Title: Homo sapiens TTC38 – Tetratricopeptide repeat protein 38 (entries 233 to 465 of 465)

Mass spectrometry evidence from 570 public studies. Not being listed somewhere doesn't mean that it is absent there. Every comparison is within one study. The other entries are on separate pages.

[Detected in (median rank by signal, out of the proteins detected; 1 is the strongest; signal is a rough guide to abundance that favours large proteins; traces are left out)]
  colon cancer cells — rank 3600 of 6100 (1 study)
  dermal fibroblasts — rank 3900 of 7100 (2 studies, 2800 to 5100)
  induced pluripotent stem cells — rank 4100 of 7800 (10 studies, middle half 3800 to 4500)
  ovarian tumor — rank 4000 of 7300 (3 studies, 2000 to 4500)
  DLD-1 cells — rank 4400 of 8900 (3 studies, 3100 to 6400)
  skin organoid epidermis — rank 3900 of 7100 (1 study)
  GSC456 glioblastoma stem cells — rank 3900 of 7000 (1 study)
  RKO cells — rank 4000 of 7300 (3 studies, 3400 to 4700)
  HEK293 cells — rank 4000 of 7200 (23 studies, middle half 3500 to 4400)
  SIG-M5 cells — rank 3600 of 5800 (1 study)
  Calu-3 cells — rank 4100 of 7400 (2 studies, 3800 to 4400)
  dermal microvascular endothelial cells — rank 3900 of 6700 (2 studies, 3800 to 4000)
  LS1034 cells — rank 4300 of 7900 (1 study)
  trophectoderm-like cells — rank 4500 of 8600 (1 study)
  BT-474 cells — rank 3800 of 6100 (3 studies, 3200 to 3800)
  valve interstitial cells — rank 4200 of 7600 (1 study)
  peripheral blood leukemia cells — rank 3600 of 5700 (2 studies, 3600 to 3700)
  NCI-H660 cells — rank 4700 of 9500 (1 study)
  A549 cells — rank 4300 of 7700 (12 studies, middle half 3800 to 4500)
  monocyte-derived macrophages — rank 3700 of 5900 (3 studies, 2700 to 4100)
  A549 cells (Homo sapiens with Simian adenovirus Y25 with Severe acute respiratory syndrome coronavirus 2) — rank 3900 of 6400 (1 study)
  QBI-293 cells — rank 4100 of 7000 (1 study)
  SUM159PT cells — rank 3900 of 6400 (3 studies, 3800 to 4600)
  HFFF2 cells (Homo sapiens with Human betaherpesvirus 5) — rank 4100 of 6800 (1 study)
  vertebra — rank 3700 of 5700 (1 study)
  skin tumor — rank 4000 of 6500 (1 study)
  LS174T cells — rank 3800 of 6000 (1 study)
  CD4+CCR6- T cells — rank 3500 of 5000 (1 study)
  LM2 cells — rank 4300 of 7400 (1 study)
  double-positive cells — rank 3800 of 5800 (1 study)
  A375 cells — rank 4500 of 8000 (4 studies, 3600 to 5000)
  UT-7 cells — rank 3800 of 5900 (1 study)
  craniopharyngioma — rank 3600 of 5300 (1 study)
  iPSC-derived cardiomyocytes — rank 4000 of 6500 (3 studies, 1200 to 4700)
  Panc-1 cells — rank 4200 of 7100 (4 studies, 3000 to 5300)
  induced neurons — rank 4500 of 8100 (2 studies, 3800 to 5300)
  IGROV1 cells — rank 3600 of 5200 (1 study)
  OCI-AML5 cells — rank 3900 of 5900 (1 study)
  U937 cells — rank 4300 of 7300 (1 study)
  D283 Med cells — rank 5000 of 9600 (1 study)
  mesenchymal stem cells — rank 4400 of 7500 (1 study)
  microglia — rank 4300 of 7200 (1 study)
  hepatic stellate cells — rank 4100 of 6400 (1 study)
  DAOY cells — rank 4300 of 7000 (1 study)
  neurons — rank 3900 of 5800 (1 study)
  organotypic epidermis — rank 4200 of 6700 (1 study)
  HaCaT cells — rank 4600 of 8100 (2 studies, 4300 to 5000)
  1321N1 cells — rank 5400 of 11000 (1 study)
  T-REx-293 cells — rank 5000 of 8900 (1 study)
  pericytes (Homo sapiens with Severe acute respiratory syndrome coronavirus 2) — rank 4300 of 6500 (1 study)
  BLM cells — rank 4600 of 7700 (1 study)
  iPSC-derived neuronal cells — rank 4600 of 7600 (1 study)
  A549 cells (Homo sapiens with Influenza A virus) — rank 5000 of 8800 (2 studies, 4300 to 5700)
  HFFF2 cells — rank 4400 of 6700 (1 study)
  telencephalic organoids — rank 4100 of 5900 (1 study)
  pericytes (Homo sapiens with Human immunodeficiency virus 1 with Severe acute respiratory syndrome coronavirus 2) — rank 4300 of 6500 (1 study)
  PC-3 cells — rank 4600 of 7600 (3 studies, 4400 to 5000)
  prefrontal cortex — rank 4900 of 8500 (1 study)
  A431 cells — rank 4800 of 7900 (1 study)
  Huh7 cells (Homo sapiens with SARS coronavirus) — rank 4300 of 6500 (1 study)
  pericytes — rank 4300 of 6500 (1 study)
  iPSC-derived cardiac cells — rank 4500 of 6800 (1 study)
  H460 cells — rank 4400 of 6500 (1 study)
  HCT116 cells — rank 4500 of 6700 (7 studies, 3300 to 5700)
  fibroblasts — rank 4600 of 6800 (1 study)
  NCI-H2030 cells — rank 4900 of 7900 (1 study)
  iPSC-derived dopaminergic neurons — rank 5200 of 8800 (1 study)
  HaCaT cells (Homo sapiens with Human alphaherpesvirus 1) — rank 4500 of 6600 (1 study)
  Flp-In T-REx 293 cells — rank 5100 of 8300 (1 study)
  NCI-H1568 cells — rank 4700 of 7200 (1 study)
  HEK293 Flp-In cells — rank 5200 of 8400 (1 study)
  MM.1S cells — rank 4700 of 7000 (3 studies, 4600 to 4800)
  SK-N-BE(2) cells — rank 4900 of 7600 (1 study)
  A549-hACE2 cells — rank 4600 of 6700 (1 study)
  BT-549 cells — rank 4800 of 7000 (1 study)
  Flp-In 293 cells — rank 5000 of 7700 (1 study)
  MCF7 cells — rank 5200 of 8100 (4 studies, 4600 to 5600)
  synovial membrane — rank 4800 of 7000 (1 study)
  SK-MEL-2 cells — rank 5200 of 8000 (1 study)
  iPSC-derived neural cells — rank 5300 of 8300 (1 study)
  H1299 cells — rank 5100 of 7500 (2 studies, 4700 to 5400)
  EBC-1 cells — rank 4900 of 7100 (1 study)
  BT-20 cells — rank 5400 of 8100 (1 study)
  cultured cancer cells — rank 5600 of 8300 (1 study)
  NCI-H929 cells — rank 5900 of 8500 (1 study)

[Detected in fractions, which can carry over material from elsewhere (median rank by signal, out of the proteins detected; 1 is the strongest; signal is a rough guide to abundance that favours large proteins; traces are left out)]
  seminal plasma, extracellular vesicles — rank 590 of 2200 (1 study)
  IMR-90 cells, insoluble fraction — rank 2000 of 7300 (1 study)

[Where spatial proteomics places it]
  cytosol — U2OS cells, HEK293 cells, SGBS adipocytes, SGBS preadipocytes

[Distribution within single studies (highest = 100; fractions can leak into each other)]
  HCC1569 cells 100, SK-BR-3 cells 60, HCC1954 cells 54, HCC70 cells 47, down to MCF7 cells 37
  CAL-51 cells 100, MDA-MB-157 cells 65, HCC38 cells 51, SUM149PT cells 48, down to MCF7 cells 36
  MDA-MB-453 cells 100, MDA-MB-231 cells 95, HCC2157 cells 70, MDA-MB-468 cells 53, down to BT-549 cells 30
  hepatocytes 100, liver sinusoidal endothelial cells 4, Kupffer cells 3, hepatic stellate cells 2
  CCRF-CEM cells 100, MOLT-17 cells 96, PEER cells 88, BE-13 cells 87, down to Jurkat cells 12
  adipocytes 100, white adipose tissue 57, stromal vascular fraction 42
  HepG2 cells 100, Hep3B cells 83, Huh7 cells 43, HuH-6 cells 39, down to SNU-182 cells 7
  SK-MEL-147 cells 100, LPS141 cells 73, A431 cells 69, BLM cells 67, down to MCF7 cells 19
  AsPC-1 cells 100, MIA PaCa-2 cells 51, PANC-1 cells 29, HPAC cells 20, down to SW1990 cells 3
  HepG2 cells 100, Hep3B cells 83, Huh7 cells 42, Huh-6 cells 39, down to SNU-182 cells 7
  fractions of neural stem cells: cytosol 100, whole 92, nucleus 20
  terminal ileum 100, proximal colon 53, distal colon 33

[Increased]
  human 22Rv1 prostate cancer cells vs human RWPE-1 benign prostate epithelial cells; 22Rv1 prostate cancer cells vs benign RWPE-1 cells, both in MEM: 3-fold (n=3)
  human Calu-3 cells; SARS-CoV-2 infection (24 h) vs mock: 1.8-fold (n=3)
  human cerebral organoids derived from stem cells; day 25 vs day 0 of differentiation: 1.5-fold (n=4)
  human cerebral organoids derived from stem cells; day 43 vs day 0 of differentiation: 1.7-fold (n=4)
  human cerebral organoids derived from stem cells; day 70 vs day 0 of differentiation: 1.9-fold (n=4)
  human cerebral organoids derived from stem cells; day 120 vs day 0 of differentiation: 1.9-fold (n=4)
  differentiated epithelial cells of human colon organoids grown in vitro vs stem cells of human colon organoids grown in vitro; differentiated cells vs stem cells: 1.7-fold (n=3)
  normal human dermal fibroblasts cultured in vitro; conversion into adipocyte-like cells vs non-converted fibroblasts: 3-fold (n=6)
  human neural stem cells differentiated in culture for 14 days vs human neural stem cells in culture; 14 days of differentiation (PBS) vs undifferentiated: 2.2-fold (n=3)
  human neocortex-derived neuroepithelial stem cell cultures; 30 days of differentiation vs undifferentiated stem cells: 2.8-fold (n=3)
  human neocortex-derived neuroepithelial stem cell cultures; 60 days of differentiation vs undifferentiated stem cells: 2.5-fold (n=3)
  human neocortex-derived neuroepithelial stem cell cultures; 90 days of differentiation vs undifferentiated stem cells: 3-fold (n=3)
  adipocytes differentiated in culture from stromal vascular fraction cells of human subcutaneous adipose tissue; rosiglitazone vs solvent control: 2.9-fold (n=7)
  embryoid bodies differentiated from human hi12 iPSCs vs human hi12 induced pluripotent stem cells; embryoid bodies vs iPSCs: 1.4-fold (n=3)
  esophageal biopsies from humans; Barrett's esophagus vs normal esophagus: 2.6-fold (n=5)
  human EW-22 Ewing sarcoma cells with doxycycline-inducible EWSR1-FLI1 shRNA; doxycycline-induced EWSR1-FLI1 knockdown vs untreated: 1.6-fold (n=3)
  human HCC827 lung adenocarcinoma cells; gefitinib-resistant HCC827/GR vs parental HCC827: 3-fold (n=3)
  human Flp-In T-REx HEK293 cells inducibly expressing V5-FLAG-tagged GCase or empty vector; E326K GCase overexpression vs empty vector: 1.4-fold (n=2)
  human Flp-In T-REx HEK293 cells inducibly expressing V5-FLAG-tagged GCase or empty vector; L444P GCase overexpression vs empty vector: 1.4-fold (n=2)
  human HEK293T cells; chronic heat stress 39 °C for 1 day vs 37 °C, wild type: 1.8-fold (n=3)
  human HEK293T cells; chronic heat stress 39 °C for 4 days vs 37 °C, wild type: 1.7-fold (n=3)
  human HEK293T cells; chronic heat stress 39 °C for 4 days vs 37 °C, Hsp90α knockout: 1.9-fold (n=3)
  human HFFF-TERT fibroblasts; MG132 (from 2 h after infection) vs no MG132, in vaccinia virus infection at 12 h: 1.5-fold (n=3)
  human HL-60 acute myeloid leukemia cells; venetoclax-azacitidine resistant subline vs parental: quantified only in resistant (n=4)
  proliferative early-passage human IMR90 lung fibroblasts; Inflachromene (5 days) vs untreated: 2.3-fold (n=3)
  induced hepatocytes differentiated from human iPSCs in culture vs human induced pluripotent stem cells; induced hepatocytes vs iPSCs, both control: 3.3-fold (n=5)
  human Ff-I01 iPSCs differentiated into hepatocyte-like cells in 2D culture; day 21 of differentiation vs day 0 iPSCs: 1.4-fold (n=3)
  human jejunal enteroids derived from adult stem cells; basal-out suspension culture vs Matrigel culture, both in differentiation medium for 6 days: 2.2-fold (n=4)
  human jejunal enteroids derived from adult stem cells; apical-out suspension culture vs Matrigel culture, both in differentiation medium for 6 days: 2-fold (n=4)
  human LNCaP prostate cancer cells vs human RWPE-1 benign prostate epithelial cells; LNCaP prostate cancer cells vs benign RWPE-1 cells, both in MEM: 5.2-fold (n=3)
  human MCF-7 breast cancer cells FACS-sorted from 3D spheroids; co-culture with neural progenitor cells vs spheroids alone: 1.8-fold (n=4)
  human MDA-MB-231 breast cancer cells; palbociclib (7 days) vs DMSO, in serum-containing medium: 1.4-fold (n=2)
  human MDA-MB-231 breast cancer cells; palbociclib (7 days) vs DMSO, serum-free medium for the last 24 h: 1.4-fold (n=3)
  serum-free culture medium of human MDA-MB-231 breast cancer cells; palbociclib (7 days) vs DMSO: 1.6-fold (n=3)
  human MDA-MB-231 breast cancer cells vs human MCF-10A breast epithelial cells; MDA-MB-231 triple-negative breast cancer cells vs non-tumorigenic MCF-10A cells: 6.2-fold (n=9)
  human MHH-ES-1 Ewing sarcoma cells with doxycycline-inducible EWSR1-FLI1 shRNA; doxycycline-induced EWSR1-FLI1 knockdown vs untreated: 1.8-fold (n=3)
  3D neural stem cell spheroids derived from human SBAD2 iPSCs by neural induction vs human SBAD2 induced pluripotent stem cells; day 21 neural stem cells vs day 0 iPSCs: 1.5-fold (n=5)
  human OCI-Ly8 diffuse large B cell lymphoma cells; DOT1L inhibitor plus EZH2 inhibitor vs DMSO: 1.8-fold (n=4)
  human OE33 oesophageal adenocarcinoma cells; radioresistant OE33R vs parental radiosensitive OE33P: 1.8-fold (n=4)
  human PANC-1 pancreatic cancer cells; RMC-7977 (168 h) vs DMSO: 1.9-fold (n=3)
  pancreatic cells differentiated in vitro from human embryonic stem cell line HUES8; day 59 duct-like organoids vs day 13 pancreatic progenitors: 1.4-fold (n=3)
  human PC3 prostate cancer cells vs human RWPE-1 benign prostate epithelial cells; PC3 prostate cancer cells vs benign RWPE-1 cells, both in MEM: 1.9-fold (n=3)
  laser-microdissected cells from formalin-fixed prostate tissue of a patient with signet ring cell carcinoma; signet ring carcinoma cells vs non-cancerous epithelial cells: 2.2-fold (n=3)
  human SH-SY5Y neuroblastoma cells; retinoic acid in 10% FBS for 6 days vs undifferentiated: 2.5-fold (n=3)
  human SK-HEP-1 hepatocellular carcinoma cells; 3D culture vs 2D culture: 1.6-fold (n=4)
  human WERI-RB1 retinoblastoma cells; etoposide-resistant WERI-ETOR vs parental WERI-RB1: 2.6-fold (n=5)

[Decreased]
  human 22Rv1 prostate cancer cells; long-term zinc treatment vs untreated: 2-fold (n=3)
  BRAF-inhibitor-resistant human A375R melanoma cells selected with PLX4032 vs human A375 melanoma cells; BRAF-inhibitor-resistant A375R vs parental A375, both DMSO-treated: 1.9-fold (n=4)
  human A549-ACE2 cells; tubercidin vs DMSO, SARS-CoV-2 infected: 1.6-fold (n=4)
  adrenal gland tissue from children; adrenocortical tumour vs normal adrenal tissue: 1.8-fold (n=32)
  extracellular vesicles isolated from human amniotic fluid; term vs second trimester gestation: 7.3-fold (n=6)
  ascending colon biopsies from pediatric patients; Crohn's disease affected area vs control: 1.9-fold (n=32)
  ascending colon biopsies from pediatric patients; ulcerative colitis affected area vs control: 2.3-fold (n=30)
  primary human brain microvascular endothelial cells expanded in culture; 100 µM paraquat (24 h) vs untreated: 3.5-fold (n=3)
  human BT-549 breast cancer cells vs human MCF-10A breast epithelial cells; BT-549 triple-negative breast cancer cells vs non-tumorigenic MCF-10A cells: 2.2-fold (n=9)
  colorectal carcinoma tissue vs colorectal adenoma tissue; colorectal cancer vs adenoma: 1.5-fold (n=30)
  cultured human cells; STM METTL3 inhibitor vs DMSO: 1.4-fold (n=4)
  FACS-sorted erythroid cells from in vitro differentiation of human CD34+ hematopoietic stem and progenitor cells; orthochromatic stage vs polychromatophilic stage: 1.8-fold (n=4)
  microdissected parenchymal regions of pancreas from pancreatic ductal adenocarcinoma patients; neoplastic parenchyma vs histologically healthy acinar parenchyma: 2-fold (n=9)
  laser-microdissected epithelial cells from human fallopian tube lesions and high-grade serous carcinoma; invasive carcinoma vs FOXJ1-negative epithelium: 1.8-fold (n=6)
  patient-derived GNS166 glioma stem cells cultured as adherent neural stem cell cultures; 5 µM FRB44 vs untreated: 1.5-fold (n=4)
  human HEK293 cells; MRPS27 knockout vs wild type: 1.9-fold (n=4)
  human HEK293 cells grown on glucose medium; Orf9b expression vs mock, in TOM70 knockdown cells: quantified only in TOM70 KD mock (n=4)
  human HEK293 cells; BI03058451 (1 µM, 24 h) vs DMSO: 1.6-fold (n=3)
  human HEK293 cells; cycloheximide (100 µg/ml, 24 h) vs DMSO: 1.5-fold (n=3)
  human HEK293 cells; CC-885 (1 µM, 24 h) vs DMSO: 1.5-fold (n=3)
  human HEK293 cells; SDHA knockout vs control: 1.6-fold (n=3)
  human HEK293 wild-type cells; hypoxia (1% O2, 1 week) vs normoxia (21% O2): 2.2-fold (n=3)
  hepatic progenitor cells (day 9 of differentiation) derived from human embryonic stem cells; HNF4A DNA-binding domain deletion vs wild type, at day 9: 2.1-fold (n=4)
  human HepG2 cells; simvastatin (25 µM, 48 h) vs vehicle control: quantified only in control (n=3, technical repeats)
  human HT-1080 cells; PSTK knockout vs wild type: 3-fold (n=5)
  human HT-1080 cells; PSTK knockout vs wild type, both treated with BSO: quantified only in wild type + BSO (n=5)
  human hTERT-RPE-1 cells synchronised with palbociclib; 15 h (M/early G1) vs 0 h after release from palbociclib arrest: 1.3-fold (n=2)
  human Huh7 hepatoma cells; MERS-CoV infection (24 h) vs mock: 1.4-fold (n=3)
  human hiPSC-derived Ngn2-induced neurons vs human hiPSCs; Ngn2-induced neurons (18 days) vs hiPSCs: 3.1-fold (n=2)
  H9 human embryonic stem cells differentiating into induced neurons by NGN2 induction; day 4 vs day 0 of neuronal differentiation: 1.5-fold (n=2)
  H9 human embryonic stem cells differentiating into induced neurons by NGN2 induction; day 6 vs day 0 of neuronal differentiation: 1.8-fold (n=2)
  H9 human embryonic stem cells differentiating into induced neurons by NGN2 induction; day 8 vs day 0 of neuronal differentiation: 3.1-fold (n=2)
  H9 human embryonic stem cells differentiating into induced neurons by NGN2 induction; day 10 vs day 0 of neuronal differentiation: 3.2-fold (n=2)
  H9 human embryonic stem cells differentiating into induced neurons by NGN2 induction; day 12 vs day 0 of neuronal differentiation: 3.1-fold (n=2)
  human iPSC-derived NGN2-induced glial-free excitatory neurons (igNeurons) differentiated from iPSCs; 9 days of differentiation vs undifferentiated iPSCs: 17-fold (n=3)
  human iPSC-derived NGN2-induced glial-free excitatory neurons (igNeurons) differentiated from iPSCs; day 40 neurons vs undifferentiated iPSCs: 3.5-fold (n=3)
  human iPSC-derived cells carrying doxycycline-inducible NGN2, cultured feeder-free; day 7 of neuronal induction vs undifferentiated iPSCs: 2.8-fold (n=3)
  human KOLF2.1J iPSCs differentiated into neurons in culture; day 3 of neuronal differentiation vs undifferentiated iPSCs: 1.5-fold (n=5)
  human KOLF2.1J iPSCs differentiated into neurons in culture; day 7 of neuronal differentiation vs undifferentiated iPSCs: 5.7-fold (n=5)
  human KOLF2.1J iPSCs differentiated into neurons in culture; day 10 of neuronal differentiation vs undifferentiated iPSCs: 6.7-fold (n=5)
  human KOLF2.1J iPSCs differentiated into neurons in culture; day 14 of neuronal differentiation vs undifferentiated iPSCs: 270-fold (n=5)
  human KOLF2.1J iPSCs differentiated into neurons in culture; day 21 of neuronal differentiation vs undifferentiated iPSCs: 4.7-fold (n=5)
  human Ff-I01 iPSCs differentiated into hepatocyte-like cells in 2D culture; day 4 of differentiation vs day 0 iPSCs: 1.6-fold (n=2)
  human Ff-I01 iPSCs differentiated into hepatocyte-like cells in 2D culture; day 7 of differentiation vs day 0 iPSCs: 2.9-fold (n=3)
  human Ff-I01 iPSCs differentiated into hepatocyte-like cells in 2D culture; day 9 of differentiation vs day 0 iPSCs: 1.5-fold (n=3)
  human K029A melanoma cells; chronic BRAF-inhibitor resistant vs parental, both DMSO-treated: 1.6-fold (n=3)
  adjacent non-tumour kidney tissue from patients with chromophobe renal cell carcinoma; chromophobe renal cell carcinoma tumour vs adjacent healthy kidney tissue: 4.6-fold (n=10)
  liver tissue from patients with hepatocellular carcinoma; hepatocellular carcinoma tumor vs adjacent non-tumor tissue: 3.4-fold (n=124)
  liver tissue of hepatocellular carcinoma patients; hepatocellular carcinoma tumor vs matched adjacent non-tumor tissue: 1.8-fold (n=8)
  formalin-fixed paraffin-embedded liver tissue from patients with hepatocellular carcinoma; lymphocyte-rich hepatocellular carcinoma vs adjacent normal tissue: 2.5-fold (n=13)
  immune cell-depleted cell pellets (tumor, hepatocyte and stromal cells) from liver tissue of patients with hepatocellular carcinoma; hepatocellular carcinoma tumor vs adjacent non-tumorous liver: 3.5-fold (n=29)
  RIPA-soluble protein fraction of human liver tissue; severe alcohol-related hepatitis vs healthy liver: 2-fold (n=11)
  RIPA-insoluble protein fraction of human liver tissue; severe alcohol-related hepatitis vs healthy liver: 2-fold (n=11)
  human LNCaP cells; compound T (48 h) vs DMSO: 1.7-fold (n=3)
  early-stage non-small cell lung cancer tumours; large cell neuroendocrine carcinoma vs adenocarcinoma: 1.3-fold (n=10)
  human MCF7 breast cancer cells; long-term estrogen-deprived (LTED) vs parental, both serum-starved and unstimulated: 2.1-fold (n=3)
  human MCF7 breast cancer cells; long-term estrogen deprivation vs parental regular medium: 2.5-fold (n=3)
  human MDA-MB-231 breast cancer cells; Melbourne Medium vs conventional DMEM, both in 2D culture: 1.7-fold (n=4)
  human MDA-MB-231 triple-negative breast cancer cells; TR-57 (150 nM, 48 h) vs DMSO vehicle: 1.6-fold (n=11)
  human MOLM-14 acute myeloid leukemia cells; 100 nM crenolanib vs DMSO control: 1.4-fold (n=3)
  human NCI-H1944 lung adenocarcinoma cells; IFN-γ (48 h) vs no IFN-γ, both with PTP4A1 siRNA: 1.3-fold (n=3)
  formalin-fixed paraffin-embedded pancreas tissue from people; acinar cell carcinoma vs normal: 2.6-fold (n=9)
  formalin-fixed paraffin-embedded pancreas tissue from people; pancreatoblastoma vs normal: 2.5-fold (n=9)
  formalin-fixed paraffin-embedded pancreas tissue from people; pancreatic ductal adenocarcinoma vs normal: 2.8-fold (n=9)
  human ReNcell neural stem cells differentiated into neurons; day 8 vs day 0 of neuronal induction, 2D culture: 1.3-fold (n=2)
  human ReNcell neural stem cells differentiated into neurons; day 18 vs day 0 of neuronal induction, 3D culture: 1.6-fold (n=2)
  in vitro differentiated human SGBS adipocytes; 10 µM TBBPA vs DMSO (8 days): 2.5-fold (n=4)
  in vitro differentiated human SGBS adipocytes; 10 µM TCBPA vs DMSO (8 days): 1.5-fold (n=4)
  human SH-SY5Y neuroblastoma cells; differentiated vs undifferentiated, wild type: 2.7-fold (n=3)
  human SH-SY5Y neuroblastoma cells; 3% FBS vs 10% FBS, both with retinoic acid for 6 days: quantified only in high RA d6 (n=3)
  full-thickness skin biopsies from leg wounds of healthy older adults; 7 days after wounding vs 1 day after wounding: 1.3-fold (n=14)
  PMA-differentiated human THP-1 macrophages; MVA infection (12 h) vs mock-infected (12 h): 2.3-fold (n=2)
  human U251 glioblastoma cells under continuous temozolomide treatment; temozolomide for 6 days vs untreated: 2-fold (n=5)
  human U251 glioblastoma cells under continuous temozolomide treatment; temozolomide for 21 days vs untreated: 1.7-fold (n=5)

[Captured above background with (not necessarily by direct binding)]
  XO44 probe pull-downs from human MV4-11 cells; 1 µM XO44 probe vs no probe (DMSO only): quantified only in Probe only (n=2)

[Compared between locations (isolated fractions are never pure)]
  Homo sapiens; primary adipocytes vs stromal vascular fraction: 2.3-fold higher (n=7)
  Homo sapiens CD4+ T cells; nucleus vs cytosol, resting cells: 2.3-fold lower (n=3)
  Homo sapiens CD4+ T cells; membrane/organelle fraction vs cytosol, resting cells: 2.4-fold lower (n=3)
  Homo sapiens; fibroblasts vs iPSCs: 1.5-fold higher (n=3)
  Homo sapiens HEK293F cells; nuclear fraction vs cytoplasmic fraction: 7.7-fold lower (n=4)
  Homo sapiens; hepatic stellate cells vs hepatocytes: 37-fold lower (n=3)
  Homo sapiens; HepG2 cells vs PH5CH hepatocytes: 8.4-fold higher (n=3)
  Homo sapiens; liver sinusoidal endothelial cells vs hepatocytes: 24-fold lower (n=3)
  human neural stem cells; nucleus vs whole cell input: 3.9-fold lower (n=4)
  human neural stem cells; nucleus vs cytosol: 4.6-fold lower (n=4)
  Homo sapiens; hSYN1::dTomato+ neurons vs SOX2::EGFP+ progenitors at day 60: 1.6-fold lower (n=3)
  Homo sapiens; islets vs exocrine tissue, non-pregnant: 2.6-fold lower (n=6)